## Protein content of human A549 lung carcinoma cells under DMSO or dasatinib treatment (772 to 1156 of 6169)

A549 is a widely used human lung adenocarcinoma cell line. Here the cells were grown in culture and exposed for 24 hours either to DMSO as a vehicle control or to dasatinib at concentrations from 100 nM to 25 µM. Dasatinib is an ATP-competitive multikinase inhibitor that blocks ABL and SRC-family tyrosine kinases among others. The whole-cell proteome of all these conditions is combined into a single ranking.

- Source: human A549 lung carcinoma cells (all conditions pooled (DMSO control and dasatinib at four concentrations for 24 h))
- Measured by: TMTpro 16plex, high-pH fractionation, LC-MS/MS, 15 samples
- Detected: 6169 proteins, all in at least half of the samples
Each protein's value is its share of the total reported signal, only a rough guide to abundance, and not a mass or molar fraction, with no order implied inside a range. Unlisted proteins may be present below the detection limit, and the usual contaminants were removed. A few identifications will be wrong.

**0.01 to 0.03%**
- ABCF1 – ATP-binding cassette sub-family F member 1
- ABCF2 – ATP-binding cassette sub-family F member 2
- ACAA2 – 3-ketoacyl-CoA thiolase, mitochondrial
- ACO1 – Cytoplasmic aconitate hydratase
- ACO2 – Aconitate hydratase, mitochondrial
- ACOT7 – Cytosolic acyl coenzyme A thioester hydrolase
- ACP1 – Low molecular weight phosphotyrosine protein phosphatase
- ACTB – Actin, cytoplasmic 1
- ADK – Adenosine kinase
- ADSS2 – Adenylosuccinate synthetase isozyme 2
- AGFG1 – Arf-GAP domain and FG repeat-containing protein 1
- AIMP2 – Aminoacyl tRNA synthase complex-interacting multifunctional protein 2
- AKAP12 – A-kinase anchor protein 12
- AKR1C2 – Aldo-keto reductase family 1 member C2
- ALDH1B1 – Aldehyde dehydrogenase X, mitochondrial
- ALDH7A1 – Alpha-aminoadipic semialdehyde dehydrogenase
- ANKRD35 – Ankyrin repeat domain-containing protein 35
- AP3B1 – AP-3 complex subunit beta-1
- API5 – Apoptosis inhibitor 5
- ARF1/ARF3 – ADP-ribosylation factor 1
- ARGLU1 – Arginine and glutamate-rich protein 1
- ARHGAP1 – Rho GTPase-activating protein 1
- ARHGEF1 – Rho guanine nucleotide exchange factor 1
- ARL6IP5 – PRA1 family protein 3
- ATP5F1C – ATP synthase F(1) complex subunit gamma, mitochondrial
- ATP6V1E1 – V-type proton ATPase subunit E 1
- BAG6 – Large proline-rich protein BAG6
- BAX – Apoptosis regulator BAX
- BLVRA – Biliverdin reductase A
- BOLA2 – BolA-like protein 2
- BOP1 – Ribosome biogenesis protein BOP1
- BZW2 – eIF5-mimic protein 1
- CA12 – Carbonic anhydrase 12
- CALU – Calumenin
- CAPZA1 – F-actin-capping protein subunit alpha-1
- CAST – Calpastatin
- CAT – Catalase
- CBX5 – Chromobox protein homolog 5
- CCAR1 – Cell division cycle and apoptosis regulator protein 1
- CCDC124 – Coiled-coil domain-containing protein 124
- CD109 – CD109 antigen
- CDC42BPB – Serine/threonine-protein kinase MRCK beta
- CDC5L – Cell division cycle 5-like protein
- CDK1 – Cyclin-dependent kinase 1
- CEBPZ – CCAAT/enhancer-binding protein zeta
- CHD4 – Chromodomain-helicase-DNA-binding protein 4
- CHMP2B – Charged multivesicular body protein 2b
- CLINT1 – Clathrin interactor 1
- CLUH – Clustered mitochondria protein homolog
- COPS2 – COP9 signalosome complex subunit 2
- COPS4 – COP9 signalosome complex subunit 4
- CORO1B – Coronin-1B
- COX4I1 – Cytochrome c oxidase subunit 4 isoform 1, mitochondrial
- CPD – Carboxypeptidase D
- CPS1 – Carbamoyl-phosphate synthase [ammonia], mitochondrial
- CPSF6 – Cleavage and polyadenylation specificity factor subunit 6
- CSNK2A2 – Casein kinase II subunit alpha'
- CSNK2B – Casein kinase II subunit beta
- CSRP1 – Cysteine and glycine-rich protein 1
- CTBP2 – C-terminal-binding protein 2
- CTSD – Cathepsin D
- CTSL – Procathepsin L
- CUL4B – Cullin-4B
- CYC1 – Cytochrome c1, heme protein, mitochondrial
- CYCS – Cytochrome c
- CYRIB – CYFIP-related Rac1 interactor B
- DARS2 – Aspartate--tRNA ligase, mitochondrial
- DAZAP1 – DAZ-associated protein 1
- DCTN2 – Dynactin subunit 2
- DDT/DDTL – D-dopachrome decarboxylase
- DDX19A – ATP-dependent RNA helicase DDX19A
- DDX47 – Probable ATP-dependent RNA helicase DDX47
- DENR – Density-regulated protein
- DHCR7 – 7-dehydrocholesterol reductase
- DHX36 – ATP-dependent DNA/RNA helicase DHX36
- DIABLO – Diablo IAP-binding mitochondrial protein
- DIAPH1 – Protein diaphanous homolog 1
- DLST – Dihydrolipoyllysine-residue succinyltransferase component of 2-oxoglutarate dehydrogenase complex, mitochondrial
- DNM1 – Dynamin-1
- DYNC1I2 – Cytoplasmic dynein 1 intermediate chain 2
- EBNA1BP2 – Probable rRNA-processing protein EBP2
- ECPAS – Proteasome adapter and scaffold protein ECM29
- EDC4 – Enhancer of mRNA-decapping protein 4
- EDF1 – Endothelial differentiation-related factor 1
- EEA1 – Early endosome antigen 1
- EGFR – Epidermal growth factor receptor
- EIF1AX – Eukaryotic translation initiation factor 1A, X-chromosomal
- EIF3D – Eukaryotic translation initiation factor 3 subunit D
- EIF3E – Eukaryotic translation initiation factor 3 subunit E
- EIF3H – Eukaryotic translation initiation factor 3 subunit H
- EIF3K – Eukaryotic translation initiation factor 3 subunit K
- EIF3M – Eukaryotic translation initiation factor 3 subunit M
- EIF4H – Eukaryotic translation initiation factor 4H
- ELAC2 – Zinc phosphodiesterase ELAC protein 2
- EMD – Emerin
- ENAH – Protein enabled homolog
- ENO2 – Gamma-enolase
- EPB41L1 – Band 4.1-like protein 1
- EPB41L2 – Band 4.1-like protein 2
- EPS8L2 – Epidermal growth factor receptor kinase substrate 8-like protein 2
- ESD – S-formylglutathione hydrolase
- ESYT1 – Extended synaptotagmin-1
- FAM120A – Constitutive coactivator of PPAR-gamma-like protein 1
- FAM136A – Protein FAM136A
- FAM98A – Protein FAM98A
- FARSA – Phenylalanine--tRNA ligase alpha subunit
- FECH – Ferrochelatase, mitochondrial
- FHL2 – Four and a half LIM domains protein 2
- FKBP9 – Peptidyl-prolyl cis-trans isomerase FKBP9
- FLOT1 – Flotillin-1
- FLOT2 – Flotillin-2
- FTSJ3 – pre-rRNA 2'-O-ribose RNA methyltransferase FTSJ3
- FUBP3 – Far upstream element-binding protein 3
- FXR1 – RNA-binding protein FXR1
- G3BP2 – Ras GTPase-activating protein-binding protein 2
- GALK1 – Galactokinase
- GALNT2 – Polypeptide N-acetylgalactosaminyltransferase 2
- GALNT7 – N-acetylgalactosaminyltransferase 7
- GBE1 – 1,4-alpha-glucan-branching enzyme
- GCLM – Glutamate--cysteine ligase regulatory subunit
- GDI1 – Rab GDP dissociation inhibitor alpha
- GFM1 – Elongation factor G, mitochondrial
- GNB2 – Guanine nucleotide-binding protein G(I)/G(S)/G(T) subunit beta-2
- GNL3 – Guanine nucleotide-binding protein-like 3
- GOLGA4 – Golgin subfamily A member 4
- GPD2 – Glycerol-3-phosphate dehydrogenase, mitochondrial
- GPS1 – COP9 signalosome complex subunit 1
- GRB2 – Growth factor receptor-bound protein 2
- GRWD1 – Glutamate-rich WD repeat-containing protein 1
- GSTO1 – Glutathione S-transferase omega-1
- GTF3C1 – General transcription factor 3C polypeptide 1
- H2BC11 – Histone H2B type 1-J
- HDAC1 – Histone deacetylase 1
- HDGF – Hepatoma-derived growth factor
- HEATR1 – HEAT repeat-containing protein 1
- HECTD1 – E3 ubiquitin-protein ligase HECTD1
- HM13 – Signal peptide peptidase
- HMGB3 – High mobility group protein B3
- HMGCS1 – Hydroxymethylglutaryl-CoA synthase, cytoplasmic
- HMOX1 – Heme oxygenase 1
- HPRT1 – Hypoxanthine-guanine phosphoribosyltransferase
- HSPA2 – Heat shock-related 70 kDa protein 2
- HSPA4L – Heat shock 70 kDa protein 4L
- HSPBP1 – Hsp70-binding protein 1
- HTATIP2 – Protein HTATIP2
- HTATSF1 – 17S U2 SnRNP complex component HTATSF1
- IDH2 – Isocitrate dehydrogenase [NADP], mitochondrial
- IDH3B – Isocitrate dehydrogenase [NAD] subunit beta, mitochondrial
- IGF2BP3 – Insulin-like growth factor 2 mRNA-binding protein 3
- IL18 – Interleukin-18
- ILK – Scaffold protein ILK
- ILKAP – Integrin-linked kinase-associated serine/threonine phosphatase 2C
- INF2 – Inverted formin-2
- IPO4 – Importin-4
- IPO9 – Importin-9
- ITGA2 – Integrin alpha-2
- ITGA3 – Integrin alpha-3
- ITGB5 – Integrin beta-5
- JPT2 – Jupiter microtubule associated homolog 2
- KHDRBS1 – KH domain-containing, RNA-binding, signal transduction-associated protein 1
- LACTB2 – Endoribonuclease LACTB2
- LARP1 – La-related protein 1
- LBR – Delta(14)-sterol reductase LBR
- LETM1 – Mitochondrial proton/calcium exchanger protein
- LMAN2 – Vesicular integral-membrane protein VIP36
- LONP1 – Lon protease homolog, mitochondrial
- LRRC47 – Leucine-rich repeat-containing protein 47
- LUC7L3 – Luc7-like protein 3
- MAGED2 – Melanoma-associated antigen D2
- MAGOHB/MAGOH – Protein mago nashi homolog 2
- MAP2K1 – Dual specificity mitogen-activated protein kinase kinase 1
- MAP7 – Ensconsin
- MAPK1 – Mitogen-activated protein kinase 1
- ME2 – NAD-dependent malic enzyme, mitochondrial
- MOGS – Mannosyl-oligosaccharide glucosidase
- MPRIP – Myosin phosphatase Rho-interacting protein
- MRPL19 – Large ribosomal subunit protein bL19m
- MT-CO2 – Cytochrome c oxidase subunit 2
- MTA2 – Metastasis-associated protein MTA2
- NANS – N-acetylneuraminate-9-phosphate synthase
- NAP1L1 – Nucleosome assembly protein 1-like 1
- NAPA – Alpha-soluble NSF attachment protein
- NDUFA10 – NADH dehydrogenase [ubiquinone] 1 alpha subcomplex subunit 10, mitochondrial
- NDUFA8 – NADH dehydrogenase [ubiquinone] 1 alpha subcomplex subunit 8
- NDUFS2 – NADH dehydrogenase [ubiquinone] iron-sulfur protein 2, mitochondrial
- NDUFS7 – NADH dehydrogenase [ubiquinone] iron-sulfur protein 7, mitochondrial
- NDUFV1 – NADH dehydrogenase [ubiquinone] flavoprotein 1, mitochondrial
- NDUFV2 – NADH dehydrogenase [ubiquinone] flavoprotein 2, mitochondrial
- NHERF1 – Na(+)/H(+) exchange regulatory cofactor NHE-RF1
- NIPSNAP1 – Protein NipSnap homolog 1
- NLN – Neurolysin, mitochondrial
- NLRP2 – NACHT, LRR and PYD domains-containing protein 2
- NOC2L – Nucleolar complex protein 2 homolog
- NOMO1 – BOS complex subunit NOMO1
- NPLOC4 – Nuclear protein localization protein 4 homolog
- NRDC – Nardilysin
- NSDHL – Sterol-4-alpha-carboxylate 3-dehydrogenase, decarboxylating
- NT5C2 – Cytosolic purine 5'-nucleotidase
- NUDCD1 – NudC domain-containing protein 1
- NUDT5 – ADP-sugar pyrophosphatase
- NUP133 – Nuclear pore complex protein Nup133
- NUP205 – Nuclear pore complex protein Nup205
- NUP214 – Nuclear pore complex protein Nup214
- OGA – Protein O-GlcNAcase
- OGT – UDP-N-acetylglucosamine--peptide N-acetylglucosaminyltransferase 110 kDa subunit
- OLA1 – Obg-like ATPase 1
- OTUB1 – Ubiquitin thioesterase OTUB1
- PAFAH1B3 – Platelet-activating factor acetylhydrolase IB subunit alpha1
- PAK2 – Serine/threonine-protein kinase PAK 2
- PBK – Lymphokine-activated killer T-cell-originated protein kinase
- PC – Pyruvate carboxylase, mitochondrial
- PCBD1 – Pterin-4-alpha-carbinolamine dehydratase
- PCBP2 – Poly(rC)-binding protein 2
- PCMT1 – Protein-L-isoaspartate(D-aspartate) O-methyltransferase
- PCNP – PEST proteolytic signal-containing nuclear protein
- PCYOX1 – Prenylcysteine oxidase 1
- PDCD5 – Programmed cell death protein 5
- PDXK – Pyridoxal kinase
- PGAM5 – Serine/threonine-protein phosphatase PGAM5, mitochondrial
- PGLS – 6-phosphogluconolactonase
- PGM3 – Phosphoacetylglucosamine mutase
- PGRMC1 – Membrane-associated progesterone receptor component 1
- PGRMC2 – Membrane-associated progesterone receptor component 2
- PITPNA – Phosphatidylinositol transfer protein alpha isoform
- PNN – Pinin
- PNP – Purine nucleoside phosphorylase
- POLD1 – DNA polymerase delta catalytic subunit
- POLR2B – DNA-directed RNA polymerase II subunit RPB2
- PPA2 – Inorganic pyrophosphatase 2, mitochondrial
- PPID – Peptidyl-prolyl cis-trans isomerase D
- PPIH – Peptidyl-prolyl cis-trans isomerase H
- PPIL1 – Peptidyl-prolyl cis-trans isomerase-like 1
- PPP1R12A – Protein phosphatase 1 regulatory subunit 12A
- PPP2R2A – Serine/threonine-protein phosphatase 2A 55 kDa regulatory subunit B alpha isoform
- PPP5C – Serine/threonine-protein phosphatase 5
- PPP6C – Serine/threonine-protein phosphatase 6 catalytic subunit
- PRDX4 – Peroxiredoxin-4
- PREP – Prolyl endopeptidase
- PRKAR1A – cAMP-dependent protein kinase type I-alpha regulatory subunit
- PRMT5 – Protein arginine N-methyltransferase 5
- PRPF31 – U4/U6 small nuclear ribonucleoprotein Prp31
- PRPF6 – Pre-mRNA-processing factor 6
- PRPSAP2 – Phosphoribosyl pyrophosphate synthase-associated protein 2
- PRRC1 – Protein PRRC1
- PRRC2C – Protein PRRC2C
- PSAP – Prosaposin
- PSMB1 – Proteasome subunit beta type-1
- PSMB3 – Proteasome subunit beta type-3
- PSMB6 – Proteasome subunit beta type-6
- PSMC5 – 26S proteasome regulatory subunit 8
- PSMD4 – 26S proteasome non-ATPase regulatory subunit 4
- PSMD5 – 26S proteasome non-ATPase regulatory subunit 5
- PSMD6 – 26S proteasome non-ATPase regulatory subunit 6
- PSME2 – Proteasome activator complex subunit 2
- PSME3 – Proteasome activator complex subunit 3
- PSPH – Phosphoserine phosphatase
- PURA – Transcriptional activator protein Pur-alpha
- RAB14 – Ras-related protein Rab-14
- RAB1B/RAB1C – Ras-related protein Rab-1B
- RAB2A – Ras-related protein Rab-2A
- RAB3GAP2 – Rab3 GTPase-activating protein non-catalytic subunit
- RAB6A – Ras-related protein Rab-6A
- RAC1/RAC3 – Ras-related C3 botulinum toxin substrate 1
- RAD23B – UV excision repair protein RAD23 homolog B
- RAI14 – Ankycorbin
- RANBP1 – Ran-specific GTPase-activating protein
- RAP1B/RAP1BL/RAP1A – Ras-related protein Rap-1b
- RBM3 – RNA-binding protein 3
- RBM4 – RNA-binding protein 4
- RCN1 – Reticulocalbin-1
- REEP5 – Receptor expression-enhancing protein 5
- RO60 – RNA-binding protein RO60
- RPAP3 – RNA polymerase II-associated protein 3
- RPF2 – Ribosome production factor 2 homolog
- RPL22 – Large ribosomal subunit protein eL22
- RPL29 – Large ribosomal subunit protein eL29
- RPL30 – Large ribosomal subunit protein eL30
- RPL36AL – Ribosomal protein eL42-like
- RPN2 – Dolichyl-diphosphooligosaccharide--protein glycosyltransferase subunit 2
- RPS26/RPS26P11 – Small ribosomal subunit protein eS26
- RPS28 – Small ribosomal subunit protein eS28
- RRM1 – Ribonucleoside-diphosphate reductase large subunit
- RRS1 – Ribosome biogenesis regulatory protein homolog
- RTN4 – Reticulon-4
- SAFB – Scaffold attachment factor B1
- SAR1A – Small COPII coat GTPase SAR1A
- SARS2 – Serine--tRNA ligase, mitochondrial
- SART3 – Spliceosome associated factor 3, U4/U6 recycling protein
- SCRIB – Protein scribble homolog
- SCRN1 – Secernin-1
- SDF4 – 45 kDa calcium-binding protein
- SEC11A – Signal peptidase complex catalytic subunit SEC11A
- SEC13 – Protein SEC13 homolog
- SEC23A – Protein transport protein Sec23A
- SEC24C – Protein transport protein Sec24C
- SEPTIN7 – Septin-7
- SERBP1 – SERPINE1 mRNA-binding protein 1
- SERPINB6 – Serpin B6
- SERPINB9 – Serpin B9
- SF1 – Splicing factor 1
- SFXN1 – Sideroflexin-1
- SH3BGRL – Adapter SH3BGRL
- SHTN1 – Shootin-1
- SKIC8 – Superkiller complex protein 8
- SLC1A5 – Neutral amino acid transporter B(0)
- SLIRP – SRA stem-loop-interacting RNA-binding protein, mitochondrial
- SMS – Spermine synthase
- SNRPB/SNRPN – Small nuclear ribonucleoprotein-associated proteins B and B'
- SNRPD2 – Small nuclear ribonucleoprotein Sm D2
- SNRPD3 – Small nuclear ribonucleoprotein Sm D3
- SNU13 – NHP2-like protein 1
- SNW1 – SNW domain-containing protein 1
- SNX12 – Sorting nexin-12
- SNX2 – Sorting nexin-2
- SOD2 – Superoxide dismutase [Mn], mitochondrial
- SQSTM1 – Sequestosome-1
- SRM – Spermidine synthase
- SRP19 – Signal recognition particle 19 kDa protein
- SRP72 – Signal recognition particle subunit SRP72
- SRRM2 – Serine/arginine repetitive matrix protein 2
- SRSF9 – Serine/arginine-rich splicing factor 9
- SSBP1 – Single-stranded DNA-binding protein, mitochondrial
- STMN1 – Stathmin
- SUB1 – Activated RNA polymerase II transcriptional coactivator p15
- SUCLG1 – Succinate--CoA ligase [ADP/GDP-forming] subunit alpha, mitochondrial
- SUGT1 – Protein SGT1 homolog
- SUMO1 – Small ubiquitin-related modifier 1
- SUMO2 – Small ubiquitin-related modifier 2
- SUPT6H – Transcription elongation factor SPT6
- SWAP70 – Switch-associated protein 70
- SYAP1 – Synapse-associated protein 1
- SYNM – Synemin
- TACC1 – Transforming acidic coiled-coil-containing protein 1
- TARDBP – TAR DNA-binding protein 43
- TBCA – Tubulin-specific chaperone A
- TBCD – Tubulin-specific chaperone D
- TBCE – Tubulin-specific chaperone E
- TBL2 – Transducin beta-like protein 2
- TCEA1 – Transcription elongation factor A protein 1
- TES – Testin
- THOC2 – THO complex subunit 2
- THOP1 – Thimet oligopeptidase
- THUMPD1 – THUMP domain-containing protein 1
- TIA1 – Cytotoxic granule associated RNA binding protein TIA1
- TIMM50 – Mitochondrial import inner membrane translocase subunit TIM50
- TIPRL – TIP41-like protein
- TNS3 – Tensin-3
- TOMM40 – Mitochondrial import receptor subunit TOM40 homolog
- TOP2B – DNA topoisomerase 2-beta
- TOR1AIP1 – Torsin-1A-interacting protein 1
- TPD52L2 – Tumor protein D54
- TRA2A – Transformer-2 protein homolog alpha
- TSN – Translin
- TSR1 – Pre-rRNA-processing protein TSR1 homolog
- TUBA4A – Tubulin alpha-4A chain
- TUBB6 – Tubulin beta-6 chain
- TUBB8 – Tubulin beta-8 chain
- TUBG1/TUBG2 – Tubulin gamma-1 chain
- TWF1 – Twinfilin-1
- TXNDC12 – Thioredoxin domain-containing protein 12
- U2AF1 – Splicing factor U2AF 35 kDa subunit
- UBA6 – Ubiquitin-like modifier-activating enzyme 6
- UBAP2L – Ubiquitin-associated protein 2-like
- UBE2M – NEDD8-conjugating enzyme Ubc12
- UBE2V1 – Ubiquitin-conjugating enzyme E2 variant 1
- UBQLN1 – Ubiquilin-1
- UGGT1 – UDP-glucose:glycoprotein glucosyltransferase 1
- UPF1 – Regulator of nonsense transcripts 1
- UQCRQ – Cytochrome b-c1 complex subunit 8
- USO1 – General vesicular transport factor p115
- USP14 – Ubiquitin carboxyl-terminal hydrolase 14
- USP7 – Ubiquitin carboxyl-terminal hydrolase 7
- VASP – Vasodilator-stimulated phosphoprotein
- VBP1 – Prefoldin subunit 3
- VDAC3 – Non-selective voltage-gated ion channel VDAC3
- VPS13C – Intermembrane lipid transfer protein VPS13C
- VPS29 – Vacuolar protein sorting-associated protein 29
- VPS35 – Vacuolar protein sorting-associated protein 35
- WBP11 – WW domain-binding protein 11
- WDR43 – WD repeat-containing protein 43
- YWHAB – 14-3-3 protein beta/alpha
- YWHAH – 14-3-3 protein eta
- ZC3H15 – Zinc finger CCCH domain-containing protein 15
- ZFR – Zinc finger RNA-binding protein
- ZYX – Zyxin